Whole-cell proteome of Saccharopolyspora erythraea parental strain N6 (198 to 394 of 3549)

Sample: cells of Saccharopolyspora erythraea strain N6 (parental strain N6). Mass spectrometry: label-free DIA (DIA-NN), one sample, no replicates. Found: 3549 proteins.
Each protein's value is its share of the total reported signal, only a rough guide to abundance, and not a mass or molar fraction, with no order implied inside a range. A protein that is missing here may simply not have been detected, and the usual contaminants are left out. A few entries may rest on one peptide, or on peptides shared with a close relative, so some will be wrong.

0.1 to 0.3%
Gene name	Accession	Name
carA	A0ABP3MKE0	Carbamoyl phosphate synthase small chain OtherID_A4FBG4_gene_carA
carB	A0ABN1CKP2	Carbamoyl phosphate synthase large chain OtherID_A4FBG5_gene_carB
cyp107B1	P33271	Cytochrome P450 107B1
efp	A0ABP3MLF6	Elongation factor P OtherID_A4FBF7_gene_efp
eryCIV	A4F7N3	EryCIV NDP_6_deoxyhexose 3,4_dehydratase OtherID_O33942_gene_GCM10009533_67800
ftsZ	A0ABN1C7L7	Cell division protein FtsZ OtherID_A4FLU4_gene_ftsZ
gatB	A0ABN1BUJ1	Aspartyl_glutamyl_tRNA(Asn_Gln) amidotransferase subunit B
GCM10009533_05440	A0ABN1C156	Ribonuclease E
GCM10009533_22900	A0ABP3MLZ8	ESAT_6_like protein OtherID_A4FPH3_gene_SACE_6783
GCM10009533_23650	A0ABP3MRG1	GuaB3 family IMP dehydrogenase_related protein OtherID_A4FP98_gene_guaB3
GCM10009533_27020	A0ABP3MUK4	Aldo_keto reductase family protein OtherID_A4FA96_gene_SACE_1652
GCM10009533_29300	A0ABP3MUF8	DUF6319 family protein OtherID_A4FPP1_gene_SACE_6852
GCM10009533_29600	A0ABP3MUX2	Lipoprotein OtherID_A4F7X2_gene_SACE_0806
GCM10009533_30100	A0ABN1CYD3	NAD(P)_FAD_dependent oxidoreductase OtherID_A4F819_gene_SACE_0853
GCM10009533_34120	A0ABN1D244	Pitrilysin family protein OtherID_A4F8P6_gene_SACE_1089
GCM10009533_35530	A0ABN1D3I3	FAD_binding oxidoreductase OtherID_A4F673_gene_SACE_0195
GCM10009533_38760	A0ABP3N8I7	HAD_IIA family hydrolase OtherID_A4F795_gene_SACE_0574
GCM10009533_41740	A0ABN1DA18	Superoxide dismutase copper_zinc binding domain_containing protein
GCM10009533_50130	A0ABN1DJL4	ROK family protein OtherID_A4FAP2_gene_ppgK
GCM10009533_50500	A0ABP3NJE6	Vitamin B12_dependent ribonucleotide reductase
GCM10009533_53760	A0ABP3NN15	Thioredoxin domain_containing protein OtherID_A4FLE4_gene_SACE_5683
GCM10009533_58990	Q5UNP5	6_deoxyerythronolide_B synthase OtherID_A4F7P0_gene_eryAII
GCM10009533_60670	A0ABP3NVM9	DUF5926 family protein OtherID_A4F606_gene_SACE_0127
GCM10009533_63080	A0ABP3P1P1	DUF3117 domain_containing protein OtherID_A4F8I6_gene_SACE_1029
glf	A0ABN1D399	UDP_galactopyranose mutase
hisA	A4FLL9	1-(5-phosphoribosyl)-5-[(5-phosphoribosylamino)methylideneamino] imidazole-4-carboxamide isomerase
ispG	A0ABN1BX14	4_hydroxy_3_methylbut_2_en_1_yl diphosphate synthase (flavodoxin) OtherID_A4FM97_gene_ispG
megL	A0ABN1DZ45	homocysteine desulfhydrase OtherID_A4FF27_gene_megL
opcA	A0ABN1CLM7	Glucose_6_phosphate dehydrogenase assembly protein OpcA OtherID_A4FBN7_gene_opcA
pgl	A0ABN1CMP1	6_phosphogluconolactonase
prcB	A0ABP3NA54	Proteasome subunit beta
prfB	A4F8R2	Peptide chain release factor 2
pruA	A0ABN1CIK9	L_glutamate gamma_semialdehyde dehydrogenase
rpsR_1	A0ABP3NNU8	Small ribosomal subunit protein bS18 OtherID_A4FR30_gene_rpsR2
SACE_1333	A4F9D1	prolyl oligopeptidase
SACE_2077	A4FBF9	Transcriptional regulator (DNA_binding protein) OtherID_A0ABN1CKL2_gene_GCM10009533_20140
SACE_7072	A4FQA8	Peptidyl_prolyl cis_trans isomerase
sdhB	A4FNX7	succinate dehydrogenase OtherID_A0ABP3N779_gene_GCM10009533_37450
thrC_1	A0ABN1C0T9	Threonine synthase OtherID_A4F9N4_gene_thrC_like
tpiA	A0ABN1CMJ2	Triosephosphate isomerase OtherID_A4FBM6_gene_tpiA
trxB	A0ABP3NBE1	Thioredoxin reductase OtherID_A4FR65_gene_trxB

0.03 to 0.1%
Symbol	Accession	Description
acpP	A0ABP3LWB8	Acyl carrier protein OtherID_A4F9X1_gene_acpM
add	A0ABN1D636	Adenosine deaminase OtherID_A4FNW6_gene_add
alaS	A0ABN1DN83	Alanine__tRNA ligase OtherID_A4FBD3_gene_alaS
arc	A4FBX6	Proteasome-associated ATPase
argG	A0ABN1DYT8	Argininosuccinate synthase OtherID_A4FDS0_gene_argG
aroB	A0ABP3MLQ9	3_dehydroquinate synthase OtherID_A4FBE8_gene_aroB
aroC	A0ABN1CKA8	Chorismate synthase OtherID_A4FBE6_gene_aroC
asnB_2	A0ABP3MS78	asparagine synthase (glutamine_hydrolyzing)
aspS	A0ABN1DN55	Aspartate__tRNA(Asp_Asn) ligase OtherID_A4FBC3_gene_aspS
atpB_1	A0ABP3NRS3	ATP synthase subunit a OtherID_A4FN33_gene_atpB
bcp	A0ABP3N6X3	thioredoxin_dependent peroxiredoxin OtherID_A4F917_gene_bcp
chdC	A0ABN1CFM7	Coproheme decarboxylase OtherID_A4FAS5_gene_chdC
chlI	A4FM72	Mg_protoporphyrin IX chelatase OtherID_A0ABN1BXY6_gene_GCM10009533_02930
clpB	A0ABN1D1F2	Chaperone protein ClpB OtherID_A4FQN2_gene_clpB
cobN	A0ABP3LV16	Cobaltochelatase subunit CobN OtherID_A4FM62_gene_cobN
ctaD_1	A0ABP3N6N4	Cytochrome c oxidase subunit 1
cysM2	A4F858	Cystathionine beta_synthase
dxs	A0ABN1DJA2	1_deoxy_D_xylulose_5_phosphate synthase OtherID_A4FAQ5_gene_dxs
ectA	A0ABN1DJ23	L_2,4_diaminobutyric acid acetyltransferase
eryBII	A4F7P4	TDP_4_keto_6_deoxyhexose 2,3_reductase OtherID_O33936_gene_GCM10009533_58950
eryCII	A4F7P2	Cytochrome P450 family protein EryCII
ffh	A0ABN1BW14	Signal recognition particle protein OtherID_A4FMF5_gene_ffh
folD	A0ABN1E3D2	Bifunctional protein FolD OtherID_A4FP42_gene_folD2
ftsH	A0ABN1E9P7	ATP_dependent zinc metalloprotease FtsH
galU	A4F7U1	UTP__glucose_1_phosphate uridylyltransferase OtherID_A0ABN1E484_gene_GCM10009533_65240
gatA	A0ABN1BUJ7	Glutamyl_tRNA(Gln) amidotransferase subunit A OtherID_A4FMS1_gene_gatA
GCM10009533_00100	A0ABP3LQH5	Alpha_beta hydrolase
GCM10009533_00110	A0ABP3LR93	Alpha_beta hydrolase OtherID_A4FMZ0_gene_SACE_6242
GCM10009533_00120	A0ABN1BTP6	M protein
GCM10009533_00260	A0ABP3LTK0	Class I mannose_6_phosphate isomerase OtherID_A4FMX5_gene_manA
GCM10009533_00480	A0ABN1BUI2	enoyl_CoA hydratase OtherID_A4FMV5_gene_echA
GCM10009533_01050	A0ABN1BUU1	Fumarylacetoacetate hydrolase family protein OtherID_A4FMP8_gene_SACE_6150
GCM10009533_02810	A0ABN1BX94	Mycothione reductase OtherID_A4FM83_gene_mtr
GCM10009533_02820	A0ABP3LV08	YbhB_YbcL family Raf kinase inhibitor_like protein OtherID_A4FM82_gene_SACE_5975
GCM10009533_04250	A0ABN1C0G5	Beta_ketoacyl_[acyl_carrier_protein] synthase family protein OtherID_A4F9X0_gene_fabF
GCM10009533_04660	A0ABN1C148	Histidine triad nucleotide_binding protein OtherID_A4F9S9_gene_SACE_1482
GCM10009533_09470	A0ABN1C6D2	Cell wall synthesis protein Wag31
GCM10009533_12880	A0ABP3M8H0	Family 2B encapsulin nanocompartment shell protein OtherID_A4FGS4_gene_SACE_3978
GCM10009533_13750	A0ABN1CCX1	5,10_methylenetetrahydrofolate reductase OtherID_A4FGJ2_gene_SACE_3896
GCM10009533_15580	A0ABP3MBY5	D_malate dehydrogenase (decarboxylating) OtherID_A4FFE4_gene_leuB1
GCM10009533_17440	A0ABP3MH44	Gfo_Idh_MocA family oxidoreductase OtherID_A4FB06_gene_SACE_1920
GCM10009533_17780	A0ABN1CH20	histidine kinase
GCM10009533_18290	A0ABN1CHV8	MoxR family ATPase OtherID_A4FG91_gene_SACE_3795
GCM10009533_18370	A0ABN1CI00	Beta_ketoacyl_ACP reductase
GCM10009533_20320	A0ABP3MLV9	DUF3558 domain_containing protein
GCM10009533_22850	A0ABN1CPD4	Lipoprotein OtherID_A4FPH7_gene_SACE_6787
GCM10009533_22910	A0ABN1CPD6	ESAT_6_like protein OtherID_A4FPH2_gene_SACE_6782
GCM10009533_23600	A0ABN1CQ72	Response regulator transcription factor
GCM10009533_23830	A0ABP3MNU6	non_specific serine_threonine protein kinase OtherID_A4FP81_gene_SACE_6690
GCM10009533_26960	A0ABP3MVI0	Branched_chain_amino_acid aminotransferase OtherID_A4FA90_gene_SACE_1646
GCM10009533_27040	A0ABN1CU71	Iron_sulfur cluster assembly accessory protein OtherID_A4FA98_gene_SACE_1654
GCM10009533_27320	A0ABN1CUH6	Response regulatory domain_containing protein OtherID_A4FAC6_gene_SACE_1682
GCM10009533_27370	A0ABP3MVC2	Cytochrome bc1 complex cytochrome b subunit OtherID_A4FAD1_gene_qcrB
GCM10009533_27580	A0ABP3MW36	Phospho_2_dehydro_3_deoxyheptonate aldolase OtherID_A4FAF1_gene_aroG
GCM10009533_28070	A0ABP3MTA6	SDR family oxidoreductase OtherID_A4FQ13_gene_SACE_6976
GCM10009533_28080	A0ABP3MVQ5	Ig_like domain_containing protein OtherID_A4FQ12_gene_SACE_6975
GCM10009533_28180	A0ABN1CWB8	Sensory transduction protein RegX3 OtherID_A4FQ02_gene_regX3
GCM10009533_28370	A0ABP3MXA0	uroporphyrinogen_III C_methyltransferase
GCM10009533_28560	A0ABN1CVX4	BldC family transcriptional regulator OtherID_A4FPW4_gene_SACE_6926
GCM10009533_29050	A0ABN1CXZ3	UPF0336 protein GCM10009533_29050
GCM10009533_29060	A0ABN1CWI7	MaoC family dehydratase OtherID_A4FPR4_gene_SACE_6875
GCM10009533_30040	A0ABN1CXI5	Peptidase S10 OtherID_A4F815_gene_SACE_0849
GCM10009533_31700	A0ABP3N0L0	biotin carboxylase OtherID_A4FHI1_gene_SACE_4237
GCM10009533_32710	A0ABN1D0I5	YCII_related domain_containing protein OtherID_A4FQL4_gene_SACE_7181
GCM10009533_35220	A0ABP3N1D4	Glycosyltransferase OtherID_A4F644_gene_SACE_0166
GCM10009533_35570	A0ABP3N5F3	Glycosyltransferase family 2 protein OtherID_A4F677_gene_SACE_0199
GCM10009533_35770	A0ABP3N1P7	Dienelactone hydrolase family protein OtherID_A4F696_gene_SACE_0218
GCM10009533_37470	A0ABN1D6W0	Succinate dehydrogenase hydrophobic membrane anchor subunit OtherID_A4FNX5_gene_SACE_6583
GCM10009533_38280	A0ABN1D691	Cold_shock protein OtherID_A4F747_gene_SACE_0525
GCM10009533_40120	A0ABN1D9D8	Nicotinate phosphoribosyltransferase OtherID_A4F901_gene_pncB
GCM10009533_40840	A0ABN1D941	Lsr2 family protein OtherID_A4F972_gene_SACE_1272
GCM10009533_42690	A0ABN1DAY5	Pyridoxal phosphate_dependent aminotransferase OtherID_A4FQ32_gene_SACE_6995
GCM10009533_43020	A0ABP3N9Z2	M20_M25_M40 family metallo_hydrolase OtherID_A4FC25_gene_dapE2
GCM10009533_43190	A0ABN1DBT3	Xaa_Pro peptidase family protein OtherID_A4FC08_gene_SACE_2279
GCM10009533_43220	A0ABP3NDP0	Fructose_specific PTS transporter subunit EIIC OtherID_A4FC05_gene_SACE_2275
GCM10009533_45890	A0ABN1DEN6	Prolyl oligopeptidase family serine peptidase OtherID_A4F6I4_gene_SACE_0309
GCM10009533_45920	A0ABN1DEP8	GatB_YqeY domain_containing protein OtherID_A4F6I7_gene_SACE_0312
GCM10009533_46790	A0ABN1DFZ6	Aminodeoxychorismate lyase OtherID_A4FQE5_gene_pabC
GCM10009533_46800	A0ABP3NEG5	Ferric nitrobindin_like protein OtherID_A4FQE4_gene_SACE_7110
GCM10009533_47180	A0ABP3NFB7	Aldo_keto reductase OtherID_A4FH00_gene_SACE_4054
GCM10009533_48070	A0ABP3NFJ2	LmbU
GCM10009533_49330	A0ABN1DII6	carbonic anhydrase OtherID_A4F6V7_gene_SACE_0433
GCM10009533_49380	A0ABN1DJL3	CarD family transcriptional regulator OtherID_A4F6W2_gene_SACE_0438
GCM10009533_52090	A0ABN1DLV5	Uncharacterized protein
GCM10009533_52210	A0ABN1DMM1	Ribonucleoside_diphosphate reductase subunit beta OtherID_A4F980_gene_nrdB
GCM10009533_52300	A0ABN1DM11	Single_stranded DNA_binding protein
GCM10009533_52850	A0ABN1DMS3	ferredoxin__NADP(+) reductase OtherID_A4FB86_gene_SACE_2001
GCM10009533_53330	A0ABN1DN78	Secreted protein OtherID_A4FBD2_gene_SACE_2051
GCM10009533_54980	A0ABN1DQ91	Homoserine dehydrogenase
GCM10009533_56770	A0ABN1DSC9	NDP_sugar synthase OtherID_A4FNL4_gene_manB
GCM10009533_57160	A0ABN1DSV7	Cold shock domain_containing protein OtherID_A4FKV9_gene_SACE_5450
GCM10009533_57600	A0ABN1DTC5	Family 2B encapsulin nanocompartment shell protein
GCM10009533_58210	A0ABN1DU59	GMC family oxidoreductase N_terminal domain_containing protein OtherID_A4FKN6_gene_SACE_5373
GCM10009533_58230	A0ABN1DU54	Aldehyde dehydrogenase family protein OtherID_A4FKN4_gene_gbsA
GCM10009533_60780	A0ABN1DXH5	S49 family peptidase OtherID_A4F5Z5_gene_SACE_0116
GCM10009533_60950	A0ABP3NW13	Carbohydrate kinase OtherID_A4F7G8_gene_cscK
GCM10009533_62980	A0ABN1E0I3	Iron_sulfur cluster carrier protein
GCM10009533_64290	A0ABN1E2T4	SDR family NAD(P)_dependent oxidoreductase OtherID_A4F5X1_gene_SACE_0092
GCM10009533_66440	A0ABN1E700	Serine_threonine protein phosphatase PstP OtherID_A4F5S7_gene_SACE_0048
GCM10009533_66670	A0ABN1E6N6	Response regulator OtherID_A4FKU9_gene_SACE_5439
GCM10009533_67570	A0ABN1E910	ATP_GTP_binding protein OtherID_A4F7L1_gene_cvnD6
GCM10009533_68280	A0ABN1EB63	DUF5130 family protein OtherID_A4F9D5_gene_SACE_1337
GCM10009533_68920	A0ABP3PF74	Response regulator transcription factor OtherID_A4F5Y0_gene_SACE_0101
GCM10009533_68960	A0ABN1EAP4	Flagellar basal body_associated protein FliL OtherID_A4F5Y4_gene_SACE_0105
gcvH_1	A0ABN1CEB3	Glycine cleavage system H protein
glmM	A0ABP3MQR3	Phosphoglucosamine mutase OtherID_A4FPG9_gene_glmM
glmS	A0ABN1CPF9	Glutamine__fructose_6_phosphate aminotransferase [isomerizing] OtherID_A4FPF8_gene_glmS
glpX	A0ABN1DXP9	Fructose_1,6_bisphosphatase OtherID_A4F893_gene_glpX
gltB_1	A0ABP3M697	Glutamate synthase large subunit OtherID_A4FLK2_gene_gltB
gltX	A0ABN1BUY5	Glutamate__tRNA ligase OtherID_A4FMP6_gene_gltX
groES2	A4FR02	10 kDa chaperonin OtherID_A0ABP3NQA9_gene_GCM10009533_52630
guaA	A4FP92	GMP synthase [glutamine_hydrolyzing] OtherID_A0ABN1CQD2_gene_guaA
hemL	A0ABN1CWK8	Glutamate_1_semialdehyde 2,1_aminomutase OtherID_A4FPX3_gene_hemL
hisC_2	A0ABN1D3V3	Aromatic amino acid aminotransferase OtherID_A4F695_gene_hisC2
hisD_1	A0ABP3M2X4	Histidinol dehydrogenase OtherID_A4FLN8_gene_hisD
hisS	A0ABN1DN37	Histidine__tRNA ligase OtherID_A4FBB7_gene_hisS
ispH	A0ABP3NV43	4_hydroxy_3_methylbut_2_enyl diphosphate reductase OtherID_A4F898_gene_ispH
khpA	A0ABN1BW85	RNA_binding protein KhpA OtherID_A4FMF0_gene_khpA
leuA_2	A0ABN1DEF0	2_isopropylmalate synthase OtherID_A4F6E9_gene_leuA
mca	A0ABN1DXF9	Mycothiol S_conjugate amidase OtherID_A4F868_gene_mca
metB	A4F861	Cystathionine gamma_synthase
metG	A4F7W6	Methionine--tRNA ligase
metK	A4FBI4	S_adenosylmethionine synthase
murG	A0ABP3M577	UDP_N_acetylglucosamine__N_acetylmuramyl_(pentapeptide) pyrophosphoryl_undecaprenol N_acetylglucosamine transferase OtherID_A4FLW0_gene_murG
mutB	A4FLA0	methylmalonyl_CoA mutase OtherID_Q8KPW9_gene_scpA
otsB	A0ABP3NH89	Trehalose_phosphatase OtherID_A4F6Y5_gene_SACE_0461
paaZ	A0ABP3MEH0	Phenylacetic acid degradation bifunctional protein PaaZ OtherID_A4FFJ2_gene_SACE_3543
pckG	A0ABN1D255	Phosphoenolpyruvate carboxykinase
pdhA_4	A0ABN1DNW7	Pyruvate dehydrogenase E1 component subunit alpha
pepA	A0ABN1CU27	Probable cytosol aminopeptidase OtherID_A4FA86_gene_pepB
pfkB	A0ABP3ND81	1_phosphofructokinase OtherID_A4FC03_gene_fruB
pfp	A0ABP3MW22	Pyrophosphate__fructose 6_phosphate 1_phosphotransferase OtherID_A4FAE7_gene_pfkA
pheS	A0ABN1E4H2	Phenylalanine__tRNA ligase alpha subunit OtherID_A4FKE1_gene_pheS
pheT	A0ABN1E659	Phenylalanine__tRNA ligase beta subunit
phoU_1	A0ABN1DFX9	Phosphate_specific transport system accessory protein PhoU OtherID_A4FQC5_gene_SACE_7091
pmmB	A4FNU1	Phospho_sugar mutase OtherID_A0ABP3N702_gene_GCM10009533_37840
prcA	A0ABP3NDW9	Proteasome subunit alpha OtherID_A4FBY2_gene_prcA
proS	A0ABP3LXG4	Proline__tRNA ligase
purL	A0ABN1DFQ2	Phosphoribosylformylglycinamidine synthase subunit PurL OtherID_A4FQH5_gene_purL
purN	A0ABP3MRM6	Phosphoribosylglycinamide formyltransferase OtherID_A4FP56_gene_purN
rbpA	A0ABP3NCI9	RNA polymerase_binding protein RbpA OtherID_A4FC19_gene_rbpA
ribBA	A0ABN1CL74	Riboflavin biosynthesis protein RibBA
rnj	A0ABN1C8E9	Ribonuclease J OtherID_A4FM06_gene_rnj
rpe	A4FBK1	Ribulose_phosphate 3_epimerase
rpmE	A0ABN1DQC3	Large ribosomal subunit protein bL31 OtherID_A4FN40_gene_rpmE
rpmI	A0ABN1E4L4	Large ribosomal subunit protein bL35 OtherID_A4FKE4_gene_rpmI
rsfS	A0ABP3LXP3	Ribosomal silencing factor RsfS OtherID_A4F9M9_gene_rsfS
SACE_1823	A4FAR3	Probable fatty acid oxidation complex alpha subunit OtherID_A0ABP3NIS4_gene_GCM10009533_49920
SACE_5346	A4FKK9	RNA binding S1:resolvase, RNase H_like fold
SACE_6654	A4FP45	Uncharacterized protein
secE	A0ABN1CWL4	Protein translocase subunit SecE OtherID_A4FPR2_gene_secE
serB	A4F8Y9	phosphoserine phosphatase
sodF	A4F7E0	Superoxide dismutase
thrC_2	A0ABN1DQ68	Threonine synthase OtherID_A4FN44_gene_thrC
thyX	A0ABN1C790	Flavin_dependent thymidylate synthase OtherID_A4FM10_gene_thyX
trpC	A0ABN1C5D3	Indole_3_glycerol phosphate synthase OtherID_A4FLL0_gene_trpC